**Xaa-Pro aminopeptidase 1 (Xpnpep1), Mus musculus [Q6P1B1] (entries 1 to 218 of 436)**

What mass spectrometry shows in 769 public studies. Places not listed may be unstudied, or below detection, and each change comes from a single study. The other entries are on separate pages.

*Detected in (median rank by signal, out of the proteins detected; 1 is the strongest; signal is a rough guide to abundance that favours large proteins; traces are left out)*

- blood myeloid cells; #75 of 6000 (1 study)
- testis; #260 of 5200 (9 studies, middle half 200 to 410)
- NSC-34 cells; #300 of 6300 (1 study)
- jejunum; #270 of 4500 (4 studies, 64 to 460)
- B16 cells; #300 of 5600 (1 study)
- small intestine; #310 of 5200 (3 studies, 200 to 360)
- reticulocytes; #210 of 2000 (1 study)
- Ba/F3 cells; #340 of 4900 (3 studies, 250 to 420)
- intestinal juice; #96 of 360 (1 study)
- small intestine epithelium; #350 of 4200 (2 studies, 330 to 370)
- B16-F10 cells; #470 of 7400 (1 study)
- skin fibroblasts; #420 of 5400 (1 study)
- bEnd.3 cells; #440 of 5300 (2 studies, 430 to 440)
- gastruloids; #420 of 5000 (1 study)
- liver endothelial cells; #390 of 4100 (1 study)
- C2C12 cells; #530 of 7200 (1 study)
- lung fibroblasts; #520 of 7100 (1 study)
- cultured hippocampal neurons; #440 of 4400 (1 study)
- spinal cord neural stem cells; #490 of 5400 (1 study)
- N9 microglia; #540 of 6300 (1 study)
- intestine; #540 of 6000 (4 studies, 130 to 1100)
- bone marrow inflammatory monocytes; #580 of 6700 (1 study)
- LLC cells; #550 of 5500 (1 study)
- kidney tubules; #590 of 6100 (2 studies, 480 to 690)
- cortical astrocytes; #470 of 3900 (2 studies, 390 to 550)
- MH22a cells; #610 of 6300 (1 study)
- lymph node T cells; #680 of 7000 (1 study)
- ileum; #330 of 1600 (3 studies, 290 to 340)
- neocortex; #600 of 5100 (1 study)
- E0771 cells; #650 of 6000 (1 study)
- nucleus pulposus; #560 of 4300 (1 study)
- ML-1 cells; #730 of 7000 (1 study)
- blood basophils; #540 of 3700 (1 study)
- head; #680 of 5800 (1 study)
- BV-2 cells; #690 of 6000 (5 studies, 330 to 1400)
- pericytes; #640 of 5000 (1 study)
- NIH-3T3 cells; #590 of 4300 (9 studies, middle half 560 to 770)
- ileum (Mus musculus with Schistosoma mansoni); #300 of 1100 (1 study)
- lung tumor; #690 of 5500 (1 study)
- pancreatic epithelial cells; #680 of 5400 (1 study)
- kidney; #650 of 4800 (28 studies, middle half 390 to 1000)
- MutuDC cells; #750 of 6400 (1 study)
- iKras PDAC cells; #680 of 5100 (1 study)
- AML12 cells; #620 of 4100 (3 studies, 520 to 880)
- small cell lung cancer cells; #740 of 5700 (1 study)
- LM3 cells; #750 of 5800 (1 study)
- IMG microglial cells; #890 of 7700 (2 studies, 820 to 950)
- prefrontal cortex; #760 of 5600 (4 studies, 640 to 1300)
- lung adenocarcinoma cells; #750 of 5500 (1 study)
- liver sinusoidal endothelial cells; #820 of 6500 (1 study)
- somites; #880 of 7500 (1 study)
- round spermatids; #800 of 6100 (2 studies, 580 to 1000)
- cardiac outflow tract; #830 of 6200 (1 study)
- lens fiber cells; #510 of 2300 (1 study)
- tenocytes; #840 of 6200 (1 study)
- thalamus; #1000 of 8800 (1 study)
- blastocyst; #700 of 4300 (4 studies, 540 to 1700)
- anterior presomitic mesoderm; #930 of 7500 (1 study)
- cardiac endothelial cells; #500 of 2100 (1 study)
- embryo; #820 of 5700 (1 study)
- Th2 cells; #920 of 7200 (2 studies, 640 to 1200)
- 3T3-L1 adipocytes; #600 of 3000 (1 study)
- muscle; #670 of 3500 (2 studies, 550 to 790)
- preosteoclasts; #840 of 5600 (1 study)
- cortico-hippocampal neurons; #700 of 3800 (1 study)
- RAW264.7 cells (Mus musculus with Streptococcus suis); #610 of 2800 (1 study)
- NCU10K cells; #690 of 3600 (1 study)
- RAW264.7 cells; #820 of 5100 (4 studies, 750 to 850)
- leukemia stem cells; #910 of 6100 (2 studies, 500 to 1300)
- submandibular gland; #720 of 3900 (1 study)
- paw skin; #980 of 6900 (2 studies, 610 to 1400)
- forebrain; #1000 of 7600 (1 study)
- cortical neurons (Mus musculus with West Nile virus); #830 of 4800 (1 study)
- mIMCD-3 cells; #850 of 5100 (2 studies, 830 to 870)
- spinal cord stem cell cultures; #840 of 4900 (1 study)
- embryo head; #1000 of 7400 (1 study)
- CGR8 cells; #930 of 6000 (1 study)
- fibroblasts; #960 of 6400 (2 studies, 740 to 1200)
- posterior presomitic mesoderm; #1000 of 7400 (1 study)
- embryonic stem cells; #860 of 4900 (26 studies, middle half 660 to 1100)
- cancer-associated fibroblasts; #910 of 5500 (1 study)
- saliva; #640 of 2700 (1 study)
- primary neurons; #1200 of 9200 (1 study)
- sperm; #800 of 4200 (3 studies, 570 to 1100)
- calvarial osteoblasts; #870 of 4800 (1 study)
- retinal progenitor cells; #880 of 4700 (1 study)
- cytotoxic T cells; #1100 of 6600 (5 studies, 780 to 1400)
- cortical cultures (Mus musculus with Human alphaherpesvirus 1); #840 of 4100 (1 study)
- colon epithelial cells; #1000 of 5800 (4 studies, 540 to 1900)
- neural progenitor cells; #900 of 4600 (2 studies, 810 to 990)
- spinal cord macrophages; #1200 of 8400 (1 study)
- C2C12 myoblasts; #550 of 1700 (1 study)
- mast cells; #1100 of 6600 (1 study)
- kidney glomerulus; #1300 of 8800 (1 study)
- podocytes; #1000 of 5500 (2 studies, 600 to 1400)
- cecum; #880 of 4200 (1 study)
- large intestine; #1200 of 7300 (1 study)
- neural retina; #1100 of 6200 (2 studies, 1000 to 1100)
- T cells; #1100 of 6100 (3 studies, 630 to 1700)
- Purkinje cells; #710 of 2600 (1 study)
- olfactory bulb; #960 of 4800 (2 studies, 780 to 1100)
- MPC3 cells; #700 of 2500 (1 study)
- Hoxb8 progenitor cells; #970 of 4800 (1 study)
- activated splenocytes; #1000 of 5000 (1 study)
- lens; #790 of 3100 (2 studies, 720 to 860)
- intestinal organoids; #970 of 4600 (3 studies, 560 to 1100)
- urine; #640 of 2000 (1 study)
- spleen; #1200 of 6300 (12 studies, middle half 750 to 1500)
- monocytic MDSCs; #630 of 1900 (1 study)
- dentate gyrus; #900 of 3800 (2 studies, 820 to 970)
- neuroblastoma tumor; #1300 of 8200 (2 studies, 980 to 1700)
- blood progenitor cells; #1300 of 8300 (1 study)
- TtT/GF cells; #650 of 2000 (1 study)
- fetal liver HSPCs; #910 of 3800 (1 study)
- distal colon; #1200 of 6000 (1 study)
- pancreas; #1200 of 7000 (3 studies, 790 to 1600)
- Neuro-2a cells; #1100 of 5200 (4 studies, 480 to 5200)
- reprogrammed hepatocytes; #930 of 3800 (1 study)
- kidney (Mus musculus with Mouse kidney parvovirus); #690 of 2100 (1 study)
- pelvis; #1200 of 6100 (1 study)
- proximal colon; #1200 of 5900 (1 study)
- AML cells; #1100 of 5600 (1 study)
- cortical neurons; #1100 of 4900 (9 studies, middle half 830 to 1200)
- CLU177 cells; #990 of 4100 (1 study)
- sublingual gland; #960 of 3900 (1 study)
- preCFU-E bone marrow progenitors; #1000 of 4400 (1 study)
- embryonic fibroblasts; #1100 of 4800 (26 studies, middle half 700 to 1400)
- gonadal adipose tissue; #1300 of 6400 (1 study)
- back skin; #940 of 3600 (1 study)
- synovial fluid cells; #880 of 3100 (1 study)
- hippocampus; #1000 of 4200 (43 studies, middle half 880 to 1200)
- lymph node fibroblastic reticular cells; #830 of 2800 (1 study)
- pluripotent stem cells; #1300 of 7000 (1 study)
- blood plasma; #780 of 2400 (1 study)
- thymus; #1400 of 7800 (3 studies, 1300 to 2200)
- femur; #1300 of 6200 (1 study)
- hippocampal neurons; #1400 of 7300 (2 studies, 970 to 1800)
- bone marrow monocytes; #1000 of 4100 (1 study)
- forearm bone; #1300 of 6400 (1 study)
- macrophages; #1200 of 5500 (2 studies, 1000 to 1400)
- cultured microglia; #1400 of 7000 (1 study)
- activated B cells; #1400 of 7800 (2 studies, 1100 to 1700)
- KPK cells; #980 of 3700 (1 study)
- preMegE bone marrow progenitors; #1100 of 4200 (1 study)
- stomach; #1400 of 7700 (3 studies, 1300 to 1800)
- lung; #1200 of 5700 (19 studies, middle half 900 to 1600)
- bone marrow; #1100 of 4400 (4 studies, 670 to 1300)
- cortical cultures; #1100 of 4200 (1 study)
- immortalized macrophages; #980 of 3400 (2 studies, 910 to 1000)
- Hoxb8-derived macrophages; #1200 of 5100 (2 studies, 970 to 1400)
- diaphragm; #1300 of 6100 (1 study)
- cerebral cortex; #1100 of 4500 (15 studies, middle half 1000 to 1600)
- cardiomyocytes; #1100 of 3900 (2 studies, 900 to 1200)
- bone marrow neutrophils; #1100 of 4000 (3 studies, 840 to 1700)
- immortalized bone marrow-derived macrophages; #1100 of 4400 (5 studies, 560 to 1700)
- BMA3.1A7 cells; #1300 of 5500 (1 study)
- subcutaneous white adipose tissue; #1300 of 6100 (3 studies, 1300 to 2600)
- glomeruli; #1700 of 9700 (1 study)
- J774A.1 cells; #1300 of 5900 (1 study)
- soleus muscle; #1000 of 3500 (8 studies, middle half 880 to 1200)
- lineage-negative bone marrow cells; #1100 of 4000 (1 study)
- MEF cells; #1200 of 5100 (1 study)
- alveolar macrophages; #1100 of 4000 (1 study)
- granulosa cells; #1000 of 3200 (1 study)
- CD4+ T cells; #1400 of 6600 (8 studies, middle half 1300 to 1500)
- striatum; #1300 of 5100 (9 studies, middle half 1100 to 1300)
- midbrain; #1300 of 5100 (1 study)
- peritoneal mast cells; #1200 of 4700 (1 study)
- osteoclasts; #1000 of 3400 (1 study)
- forepaw; #1000 of 3500 (1 study)
- Th17 cells; #1200 of 4600 (2 studies, 1100 to 1300)
- C2C12 myotubes; #1100 of 3700 (4 studies, 580 to 1800)
- cochlea; #640 of 1300 (1 study)
- hippocampal slice culture; #750 of 1800 (1 study)
- brain; #1200 of 4400 (43 studies, middle half 910 to 1400)
- Hoxb8-derived neutrophils; #1100 of 3900 (1 study)
- right atrium; #1400 of 5500 (2 studies, 1100 to 1600)
- spleen T cells; #1100 of 3300 (1 study)
- left atrium; #1300 of 5300 (2 studies, 1100 to 1600)
- epididymal white adipose tissue; #1300 of 4800 (5 studies, 1000 to 2100)
- B cells; #1500 of 6800 (2 studies)
- naive CD4+ T cells; #1100 of 3500 (4 studies, 1000 to 1600)
- heart infarct border zone; #1000 of 2900 (1 study)
- bone marrow-derived macrophages; #1100 of 3600 (13 studies, middle half 820 to 1400)
- thoracic aorta; #1700 of 7900 (1 study)
- spermatocytes; #1600 of 7000 (1 study)
- skeletal muscle; #1100 of 3600 (13 studies, middle half 790 to 1600)
- frontal cortex; #1400 of 5400 (2 studies, 1200 to 1500)
- cortex; #1200 of 4200 (3 studies, 860 to 1300)
- activated T cells; #910 of 2300 (1 study)
- Hepa 1-6 cells; #1500 of 6100 (2 studies, 1400 to 1600)
- dentate gyrus granule cell layer; #1200 of 3700 (1 study)
- tear fluid; #690 of 1300 (2 studies, 430 to 960)
- mixed forebrain culture; #1100 of 3300 (1 study)
- glomerulus; #1300 of 4200 (5 studies, 970 to 2400)
- spleen B cells; #1500 of 5900 (2 studies, 1400 to 1600)
- Hoxb8-FL cells; #990 of 2600 (1 study)
- retina; #1200 of 3800 (14 studies, middle half 830 to 1500)
- ovary; #1600 of 6900 (2 studies, 1200 to 2000)
- lung tumor-derived cells; #830 of 1800 (1 study)
- glomerular endothelial cells; #1200 of 4000 (1 study)
- mammary tumor cells; #1000 of 2800 (2 studies, 540 to 1500)
- bone marrow-derived dendritic cells (Mus musculus with Murine coronavirus); #990 of 2600 (1 study)
- spermatogonia; #1500 of 5900 (2 studies, 1200 to 1800)
- T-cell blasts; #1300 of 4100 (1 study)
- KP-1 cells; #1200 of 3600 (1 study)
- astrocytes; #1600 of 6800 (2 studies, 430 to 2900)
- visceral adipose tissue; #1600 of 6300 (2 studies, 1200 to 2000)
- lacrimal gland; #760 of 1500 (1 study)
- calvaria; #1400 of 4600 (1 study)
- kidney medullary cells; #1300 of 4200 (1 study)
- embryonic cerebral cortex; #1600 of 6200 (2 studies, 1400 to 1700)
- MIN6 cells; #1500 of 5600 (2 studies, 1300 to 1800)
- colon (Mus musculus with Citrobacter rodentium); #1400 of 4700 (1 study)
- hippocampal CA pyramidal cell layer; #1200 of 3800 (1 study)
- muscle stem cells; #1600 of 5900 (2 studies, 820 to 2300)
- subcutaneous adipose tissue; #1600 of 6200 (2 studies, 1200 to 2000)
- CD8+ T cells; #1700 of 6500 (14 studies, middle half 1100 to 1800)